**PBANKA_0922800 (small nuclear ribonucleoprotein Sm D1, putative) in Plasmodium berghei**

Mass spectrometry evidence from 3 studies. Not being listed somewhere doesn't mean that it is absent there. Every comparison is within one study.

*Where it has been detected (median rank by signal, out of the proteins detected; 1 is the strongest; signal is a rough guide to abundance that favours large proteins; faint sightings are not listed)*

- zygotes; no. 530 of 1200 (1 study)
- schizonts; no. 1200 of 1800 (1 study)

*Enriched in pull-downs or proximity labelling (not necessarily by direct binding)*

- anti-RFP pull-downs from Plasmodium berghei ANKA gametocytes | mCherry-PP1c pull-down vs wild-type control pull-down | 2.5x (n=5)
- anti-RFP pull-downs from Plasmodium berghei ANKA schizonts | mCherry-PP1c pull-down vs wild-type control pull-down | 3.5x (n=5)